# Arabidopsis thaliana APR3 5'-adenylylsulfate reductase 3, chloroplastic

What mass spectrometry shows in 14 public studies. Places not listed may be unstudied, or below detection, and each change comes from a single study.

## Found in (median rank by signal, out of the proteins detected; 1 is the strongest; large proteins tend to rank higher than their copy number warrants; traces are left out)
* root  no. 1800 of 6600 (3 studies, 1400 to 4000)
* rosette  no. 1400 of 4000 (2 studies, 1100 to 1700)
* shoot  no. 2300 of 6100 (2 studies, 1100 to 3600)
* whole plant  no. 2700 of 7600 (2 studies, 2300 to 3000)
* seedling  no. 3000 of 5400 (5 studies, 1600 to 3800)

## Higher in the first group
* phosphite vs phosphate-starved [Arabidopsis thaliana suspension cell cultures]: 3.5× (n=4)
* 24 h high light vs control light, wild type [leaves of five-week-old Arabidopsis thaliana plants]: 2× (n=3)
* 48 h phosphate resupply vs continued phosphate starvation [shoots of Arabidopsis thaliana seedlings]: 1.8× (n=4)

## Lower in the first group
* phosphate vs phosphite [Arabidopsis thaliana suspension cell cultures]: 3.5× (n=4)
* pNHP1 line vs wild type [leaves of 28-day-old Arabidopsis thaliana plants]: 2.6× (n=3)
* pNHP2 line vs wild type [leaves of 28-day-old Arabidopsis thaliana plants]: 3.3× (n=3)
* 150 mM NaCl (24 h) vs control medium [roots of 21-day-old Arabidopsis thaliana Col-0 seedlings]: 3× (n=3)
* cycloheximide (24 h) vs no cycloheximide (24 h), wild type [15-day-old Arabidopsis thaliana Col-0 seedlings grown on MS agar with 1% sucrose]: 4.9× (n=5)
* carbon starvation vs control with carbon [Arabidopsis thaliana Col-0 plants]: 15× (n=4)
* carbon starvation vs control with carbon, in atg7 knockout [Arabidopsis thaliana plants]: quantified only in atg7 control (n=4)
* carbon starvation vs control with carbon, in atg8 nine-gene mutant [Arabidopsis thaliana plants]: quantified only in atg8 control (n=4)